Title: Cavia porcellus Clusterin (Clu)

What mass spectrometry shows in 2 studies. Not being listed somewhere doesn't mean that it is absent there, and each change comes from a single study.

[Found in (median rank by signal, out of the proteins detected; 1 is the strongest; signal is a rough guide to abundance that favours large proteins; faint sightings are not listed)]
sclera | no. 530 of 6100 (1 study)
cochlea | no. 370 of 1300 (1 study)
choroid | no. 1000 of 6700 (1 study)
retina | no. 1300 of 6600 (1 study)